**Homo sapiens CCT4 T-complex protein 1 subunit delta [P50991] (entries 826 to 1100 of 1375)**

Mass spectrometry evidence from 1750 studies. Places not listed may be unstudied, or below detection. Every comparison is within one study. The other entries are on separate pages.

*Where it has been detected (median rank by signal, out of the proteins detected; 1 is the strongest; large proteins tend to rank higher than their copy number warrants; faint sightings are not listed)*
* glomerulus  #440 of 1800 (4 studies, 380 to 680)
* HepaRG cells  #480 of 2200 (3 studies, 230 to 540)
* meninges  #550 of 2800 (2 studies, 400 to 700)
* anus  #530 of 2600 (1 study)
* temporal artery  #680 of 4200 (1 study)
* fibroblastic foci  #470 of 2000 (2 studies, 380 to 560)
* hepatocyte spheroids  #600 of 3200 (3 studies, 440 to 690)
* HFF cells infected with parasites (Toxoplasma gondii with Homo sapiens)  #670 of 4000 (1 study)
* heart left ventricle  #590 of 3100 (5 studies, 440 to 1100)
* lung airway cells  #410 of 1500 (1 study)
* infected red blood cells (Plasmodium falciparum with Homo sapiens)  #470 of 1900 (1 study)
* tumor interstitial fluid  #510 of 2200 (1 study)
* primary hepatocytes  #750 of 4900 (3 studies, 660 to 800)
* subcutaneous adipose tissue  #600 of 3100 (4 studies, 280 to 960)
* semen  #380 of 1300 (2 studies, 320 to 450)
* B cells  #580 of 2900 (3 studies, 230 to 1100)
* 3D intestinal model (Homo sapiens with Entamoeba histolytica)  #380 of 1200 (1 study)
* seminal plasma  #300 of 780 (1 study)
* stem cell-derived islets  #750 of 4700 (1 study)
* parietal cortex  #680 of 3700 (1 study)
* pheochromocytoma cells  #670 of 3600 (1 study)
* right atrial appendage  #700 of 3900 (1 study)
* amnion  #520 of 2100 (1 study)
* ileal surface epithelium  #370 of 1100 (1 study)
* leukocytes  #340 of 880 (1 study)
* bile duct  #780 of 4600 (1 study)
* left atrial appendage  #540 of 2200 (1 study)
* temporal lobe  #730 of 3800 (1 study)
* K029A cells  #970 of 6600 (1 study)
* hepatic progenitor cells  #700 of 3400 (1 study)
* saliva (microbial community with Homo sapiens)  #400 of 1100 (1 study)
* hepatocyte-like cells  #690 of 3300 (1 study)
* trigeminal ganglion  #580 of 2300 (1 study)
* left ventricle  #870 of 5000 (5 studies, 420 to 1100)
* white blood cells  #560 of 2100 (2 studies, 360 to 760)
* embryo  #420 of 1200 (1 study)
* right ventricle myocardium  #640 of 2600 (1 study)
* follicular fluid  #390 of 980 (1 study)
* interventricular septum  #920 of 5400 (1 study)
* alveoli  #470 of 1400 (1 study)
* infrarenal aorta  #600 of 2300 (1 study)
* arterial media  #320 of 670 (1 study)
* type 1 skeletal muscle fibers  #550 of 1900 (1 study)
* maternal-fetal contact region  #440 of 1200 (1 study)
* type 2 skeletal muscle fibers  #560 of 1900 (1 study)
* vertebral bone  #240 of 360 (1 study)
* vestibular schwannoma  #310 of 530 (1 study)
* left ventricle myocardium  #710 of 2700 (2 studies, 590 to 820)
* myocardium  #720 of 2800 (1 study)
* gingival epithelial cells  #460 of 1100 (1 study)
* CHP-212 cells  #600 of 1900 (1 study)
* drain fluid  #530 of 1500 (1 study)
* occipital cortex  #860 of 3800 (1 study)
* femoral artery  #840 of 3600 (1 study)
* umbilical artery  #310 of 500 (1 study)
* cartilage  #350 of 620 (1 study)
* gingiva  #530 of 1400 (1 study)
* lymph node  #630 of 2000 (1 study)
* brain parenchyma  #340 of 570 (1 study)
* endometrial organoids  #460 of 1100 (1 study)
* carotid artery  #660 of 2200 (1 study)
* bronchoalveolar lavage fluid  #970 of 4600 (1 study)
* heart  #760 of 2800 (5 studies, 230 to 1200)
* sputum  #550 of 1400 (4 studies, 280 to 810)
* neural retina  #420 of 810 (1 study)
* placenta  #600 of 1600 (3 studies, 310 to 770)
* gastric tumor stroma  #600 of 1500 (1 study)
* tubulointerstitium  #550 of 1300 (1 study)
* duodenum  #560 of 1300 (2 studies, 540 to 570)
* sural nerve  #470 of 920 (1 study)
* PEO1 cells  #1200 of 6300 (1 study)
* muscle-tendon tissue  #850 of 3000 (1 study)
* thyroid  #690 of 1900 (3 studies, 320 to 750)
* lymph node perfusate  #610 of 1500 (1 study)
* tear fluid and conjunctival cells  #520 of 1100 (1 study)
* gingival crevicular fluid (Homo sapiens with microbial community)  #790 of 2500 (1 study)
* abdominal aorta  #390 of 600 (1 study)
* soleus muscle  #1100 of 4700 (2 studies, 890 to 1300)
* amniotic fluid cells  #780 of 2200 (2 studies, 650 to 900)
* seminal vesicle  #710 of 1800 (1 study)
* nasal secretions  #620 of 1400 (1 study)
* skeletal muscle  #780 of 2100 (17 studies, middle half 500 to 870)
* bile  #760 of 2000 (2 studies, 730 to 800)
* skeletal muscle fibers  #790 of 2200 (5 studies, 600 to 1000)
* kidney tubules  #1200 of 5000 (1 study)
* aortic valve  #1100 of 3800 (1 study)
* dermis  #840 of 2300 (3 studies, 440 to 1000)
* surgical drain fluid  #740 of 1700 (1 study)
* blood serum  #710 of 1300 (1 study)
* inner annulus fibrosus  #620 of 970 (1 study)
* sweat  #610 of 920 (2 studies)
* uterosacral ligament  #600 of 870 (1 study)
* intracellular in epithelial cells (Pseudomonas aeruginosa with Homo sapiens)  #1400 of 4200 (1 study)
* melanoma tumor  #1200 of 2700 (1 study)
* saliva  #790 of 1200 (1 study)
* appendix  #1100 of 2000 (1 study)
* intestine  #1300 of 2400 (2 studies, 1100 to 1600)
* telencephalic organoids  #2200 of 5900 (1 study)
* spleen  #1700 of 3200 (1 study)
* mammary xenograft tumor (Homo sapiens with Mus musculus)  #3100 of 8100 (1 study)

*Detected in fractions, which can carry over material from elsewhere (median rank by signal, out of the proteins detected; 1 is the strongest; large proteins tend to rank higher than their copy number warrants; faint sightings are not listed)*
* K562 cells, NP-40-soluble fraction  #40 of 5400 (1 study)
* MT-2 cells, culture medium (Homo sapiens with human T-lymphotropic virus 1)  #18 of 830 (1 study)
* MIA PaCa-2 cells, membranes  #35 of 2300 (1 study)
* Jurkat cells, extracellular vesicles  #45 of 3100 (2 studies, 43 to 47)
* HEK293 cells, soluble fraction  #66 of 4300 (1 study)
* Expi293F cells, extracellular vesicles  #61 of 2900 (1 study)
* HEK293F cells, cytoplasm  #97 of 5700 (1 study)
* C-33 A cells, cytoplasm  #62 of 2300 (1 study)
* Huh7 cells, culture medium  #49 of 1400 (1 study)
* KE-37 cells, centrosomes  #74 of 3000 (1 study)
* naive pluripotent stem cells, chromatin  #100 of 5600 (1 study)
* HEK293 cells, cytosol  #69 of 2200 (2 studies, 52 to 86)
* Huh7 cells, cytoplasm  #110 of 5700 (1 study)
* HT-1197 cells, amyloid fraction  #58 of 1500 (1 study)
* HIPEC cells, extracellular vesicles (Homo sapiens with Human betaherpesvirus 5)  #75 of 2300 (1 study)
* HCT116 cells, cytoplasm  #86 of 3000 (2 studies, 86 to 87)
* iPSC-derived motor neurons, synaptosomes  #92 of 3300 (1 study)
* NGP cells, plasma membrane  #120 of 5500 (1 study)
* MIHA cells, extracellular vesicles  #71 of 1800 (1 study)
* HEK293T cells, gel filtration complex fractions  #68 of 1500 (1 study)
* T128 cells, cell surface  #92 of 2800 (1 study)
* HEK293F cells, cytosol  #99 of 2900 (1 study)
* HEK293T cells, polyG inclusions  #44 of 520 (1 study)
* HEK293T cells, culture medium  #79 of 1600 (1 study)
* MHCCLM3 cells, extracellular vesicles  #78 of 1500 (1 study)
* HEK293T cells, FUS droplets  #99 of 2400 (1 study)
* LAPC-4 cells, extracellular vesicles  #150 of 5600 (1 study)
* MHCC97L cells, extracellular vesicles  #78 of 1500 (1 study)
* fibroblasts, cytosol  #160 of 6100 (1 study)
* fetal cortex cerebroids, insoluble extracellular matrix fraction  #100 of 2500 (1 study)
* fibroblasts, cytosol (Homo sapiens with Murine respirovirus)  #160 of 5900 (1 study)
* BLaER1 cells, chromatin  #150 of 4800 (1 study)
* MOLM-14 cells, extracellular vesicles  #120 of 2800 (1 study)
* SK-OV-3 cells, extracellular vesicles  #75 of 1200 (1 study)
* LoVo cells, extracellular vesicles  #98 of 2000 (1 study)
* HIPEC cells, extracellular vesicles  #100 of 2200 (1 study)
* K562 cells, extracellular vesicles  #92 of 1700 (2 studies, 46 to 140)
* MDA-MB-231 cells, nucleus  #150 of 4600 (1 study)
* SiHa cells, cytoplasm  #110 of 2200 (1 study)
* virions (Zaire ebolavirus with Homo sapiens)  #130 of 3300 (1 study)
* lung cancer cell lines, culture medium  #150 of 4100 (1 study)
* fibroblasts, organelles  #190 of 6700 (1 study)
* SHEP21N cells, membranes  #140 of 3200 (1 study)
* fibroblasts, organelles (Homo sapiens with Murine respirovirus)  #200 of 6700 (1 study)
* HEK293T cells, microsomes  #190 of 6400 (1 study)
* SUIT-2 cells, culture medium  #100 of 1900 (1 study)
* MOLM-13 cells, mitochondria  #110 of 2100 (1 study)
* kidney organoids, cellular fraction  #160 of 4100 (1 study)
* brain microvascular endothelial cells, extracellular vesicles (Homo sapiens with Escherichia coli)  #87 of 1200 (1 study)
* vascular smooth muscle cells, extracellular vesicles  #120 of 2300 (2 studies, 100 to 140)
* primary NK cells, extracellular vesicles  #110 of 1700 (1 study)
* colorectal cancer cell lines, culture medium  #170 of 4100 (1 study)
* HUVEC, culture medium  #150 of 3100 (1 study)
* foreskin fibroblasts, cytoplasm  #210 of 5900 (1 study)
* fetal cortex cerebroids, cellular CHAPS-soluble fraction  #140 of 2700 (1 study)
* HCT116 cells, membranes  #150 of 3100 (2 studies, 130 to 180)
* IMR-90 cells, insoluble fraction  #240 of 7300 (1 study)
* A549 cells, early endosomes (Homo sapiens with Influenza A virus)  #250 of 7400 (1 study)
* red blood cells, membranes  #80 of 770 (2 studies, 60 to 99)
* fibroblasts, mitochondria  #140 of 2300 (1 study)
* MEG-01 cells, secretome  #140 of 2300 (1 study)
* U-87 MG cells, extracellular vesicles  #40 of 190 (1 study)
* DOK cells, migrasomes  #140 of 2300 (1 study)
* IGR37 cells, insoluble secretome fraction  #61 of 420 (1 study)
* HCT116 cells, extracellular vesicles  #130 of 1800 (1 study)
* IMR-90 cells, lysosomes  #110 of 1300 (1 study)
* BxPC-3 cells, extracellular vesicles  #190 of 3600 (2 studies, 70 to 300)
* iPSC-derived cortical neurons, insoluble fraction  #180 of 3200 (1 study)
* LNCaP cells, extracellular vesicles  #190 of 3800 (1 study)
* HEK293T cells, virus-like particles  #39 of 150 (1 study)
* U937 cells, culture medium  #140 of 2100 (1 study)
* MDA-MB-231 cells, sheddome supernatant  #140 of 2100 (1 study)
* BxPC-3 cells, extracellular vesicles (Homo sapiens with Rattus norvegicus)  #98 of 960 (1 study)
* pancreatic cancer cell lines, culture medium  #180 of 2900 (2 studies, 150 to 200)
* JEG-3 cells, extracellular vesicles (Homo sapiens with Zika virus)  #130 of 1600 (1 study)
* HEK293T cells, SEC61b-positive ER membrane vesicles  #140 of 1700 (1 study)
* 786-O cells, extracellular vesicles  #88 of 690 (1 study)
* cancer-associated fibroblasts, culture medium  #220 of 4100 (1 study)
* KU812 cells, RNA-binding proteome  #130 of 1400 (1 study)
* fetal cortex cerebroids, soluble ECM fraction  #180 of 2800 (1 study)
* MCF-7 cells, extracellular vesicles  #150 of 2000 (4 studies, 80 to 230)
* U2OS cells, mitochondria-enriched membranes  #210 of 3900 (1 study)
* MDA-MB-231 cells, membranes  #230 of 4300 (1 study)
* rhabdomyosarcoma cells, membranes  #230 of 4500 (1 study)
* RKO cells, culture medium  #160 of 2200 (1 study)
* virions (Human betaherpesvirus 5 with Homo sapiens)  #170 of 2300 (2 studies, 120 to 210)
* JEG-3 cells, extracellular vesicles  #140 of 1600 (1 study)
* U2OS cells, mitochondrial membranes  #210 of 3600 (1 study)
* HEK293T cells, lysosomes  #190 of 2700 (1 study)
* PNT2 cells, membranes  #200 of 3000 (1 study)
* AMO-1 cells, cell surface  #180 of 2600 (3 studies, 82 to 580)
* PLB-985 cells, extracellular vesicles  #140 of 1500 (1 study)
* HEK293 cells, polysome fractions 9-10  #200 of 2900 (1 study)
* MIA PaCa-2 cells, culture medium  #190 of 2600 (2 studies, 170 to 200)
* A549 cells, cytosol  #57 of 240 (1 study)
* PLB-985 cells, extracellular vesicles (Homo sapiens with Aspergillus fumigatus)  #140 of 1500 (1 study)
* C91/PL cells, virions (Homo sapiens with Human T-lymphotropic virus 1)  #170 of 2100 (1 study)
* HT-29 cells, extracellular vesicles  #180 of 2300 (1 study)
* A549 cells, late endosomes (Homo sapiens with Influenza A virus)  #320 of 7200 (1 study)
* MT-2 cells, extracellular vesicles (Homo sapiens with human T-lymphotropic virus 1)  #89 of 570 (1 study)
* SH-SY5Y cells, extracellular neuromelanin-like granules  #160 of 1900 (1 study)
* SU-DHL-5 cells, chromatin  #220 of 3400 (1 study)
* pancreatic stellate cells, culture medium  #180 of 2100 (1 study)
* brain microvascular endothelial cells, culture medium  #160 of 1700 (1 study)
* metastatic melanoma tissue, extracellular vesicles  #300 of 6000 (1 study)
* prostate cancer cells, culture medium  #230 of 3600 (2 studies, 190 to 270)
* HD-MB03 cells, nucleus  #180 of 2200 (1 study)
* NB-EBC1 cells, plasma membrane  #270 of 5000 (1 study)
* A549 cells, cytosol (Homo sapiens with Influenza A virus)  #60 of 240 (1 study)
* IMR-90 cells, soluble fraction  #320 of 7100 (1 study)
* brain microvascular endothelial cells, extracellular vesicles  #150 of 1500 (3 studies, 120 to 170)
* SK-BR-3 cells, membranes  #200 of 2500 (1 study)
* iPSC-derived astrocytes, extracellular vesicles (Homo sapiens with JC polyomavirus)  #240 of 3600 (1 study)
* hippocampus, RIPA buffer extract  #260 of 4200 (1 study)
* BEAS-2B cells, cytoplasm  #240 of 3800 (1 study)
* pancreatic cancer cell lines, cell surface  #240 of 3600 (1 study)
* angular gyrus, Sarkosyl-soluble fraction  #250 of 4000 (1 study)
* 16HBE14o- cells, microvesicles  #240 of 3800 (1 study)
* substantia nigra pars compacta, neuromelanin granules  #140 of 1200 (1 study)
* HCT116 cells, culture medium  #200 of 2400 (2 studies, 150 to 250)
* iPSC-derived astrocytes, extracellular vesicles  #250 of 3600 (1 study)
* PANC-1 cells, extracellular vesicles  #210 of 2500 (1 study)
* H522 cells, culture medium  #150 of 1300 (1 study)
* MDA-MB-231 cells, cell surface  #89 of 450 (1 study)
* spinal cord, synaptoneurosomes  #310 of 5500 (1 study)
* Ewing sarcoma xenograft tumors, plasma membrane (Homo sapiens with Mus musculus)  #180 of 1800 (1 study)
* KM12L4a cells, culture medium  #230 of 2700 (1 study)
* pancreatic cancer cell lines, nucleus  #230 of 2800 (1 study)
* Huh7 cells, nucleus  #280 of 4200 (1 study)
* iPSC-derived astrocytes, culture medium  #250 of 3100 (1 study)
* breast cancer bone metastatic cells, Dact1 condensates  #150 of 1100 (1 study)
* Caco-2 cells, extracellular vesicles  #180 of 1700 (1 study)
* H1703 cells, culture medium  #150 of 1100 (1 study)
* SW480 cells, extracellular vesicles  #180 of 1600 (2 studies, 120 to 240)
* pancreatic cancer cells, culture medium  #160 of 1300 (1 study)
* retina, extracellular vesicles  #160 of 1300 (1 study)
* iPSC-derived cardiac fibroblast matrix, decellularized extracellular matrix  #340 of 5700 (1 study)
* CD4+ T cells, extracellular vesicles  #140 of 1000 (1 study)
* LN-308 cells, culture medium  #150 of 1100 (1 study)
* HPDE cells, culture medium  #200 of 2000 (1 study)
* apoptotic bodies, extracellular vesicles  #220 of 2200 (1 study)
* 16HBE14o- cells, microvesicles (Homo sapiens with Mycobacteroides abscessus)  #310 of 4500 (1 study)
* RL95-2 cells, extracellular vesicles  #180 of 1400 (1 study)
* 16HBE14o- cells, extracellular vesicles  #130 of 830 (1 study)
* cerebral cortex, synaptoneurosomes  #340 of 5400 (1 study)
* COLO 205 cells, extracellular vesicles  #220 of 2100 (1 study)
* PC-3 cells, membranes  #320 of 4600 (1 study)
* hippocampus, lysis buffer extract  #310 of 4300 (1 study)
* L363 cells, cell surface  #260 of 3000 (1 study)
* trophectoderm stem cells, extracellular vesicles  #230 of 2300 (1 study)
* DiFi cells, extracellular nanoparticles  #180 of 1300 (1 study)
* OE21 cells, culture medium  #170 of 1200 (1 study)
* U2OS cells, nucleus  #280 of 3100 (1 study)
* H1299 cells, extracellular vesicles  #130 of 640 (1 study)
* MDA-MB-231 cells, culture medium  #260 of 2700 (3 studies, 95 to 400)
* PANC-1 cells, cell surface  #200 of 1400 (1 study)
* HEK293 cells, extracellular vesicles  #140 of 770 (1 study)
* PANC-1 cells, culture medium  #240 of 2200 (2 studies, 170 to 310)
* MDA-MB-231 cells, cytosol  #330 of 4200 (1 study)
* pancreatic ductal adenocarcinoma cells, secretome  #290 of 3100 (1 study)
* LoVo cells, culture medium  #240 of 2100 (1 study)
* endothelial cells, extracellular vesicles  #170 of 1100 (1 study)
* AGS cells, extracellular vesicles  #200 of 1400 (1 study)
* glioblastoma cells, culture medium  #250 of 2300 (2 studies, 240 to 260)
* pancreatic cancer stem cells, culture medium  #190 of 1400 (1 study)
* SW1573 cells, culture medium  #160 of 970 (1 study)
* PC-3 cells, extracellular vesicles  #250 of 2300 (2 studies, 220 to 290)
* breast fibroblasts, extracellular vesicles  #180 of 1100 (1 study)
* HEK293 cells, mitochondria  #300 of 3100 (6 studies, 160 to 1200)
* HNSCC cell lines, culture medium  #300 of 3000 (1 study)
* retina, RIPA buffer extract  #370 of 4600 (1 study)
* cerebral cortex, microvessels  #420 of 6100 (1 study)
* HEK293 cells, culture medium  #240 of 1900 (2 studies, 100 to 370)
* endothelial cells, soluble fraction  #130 of 530 (1 study)
* MDA-MB-231 cells, extracellular vesicles  #240 of 1800 (6 studies, 170 to 370)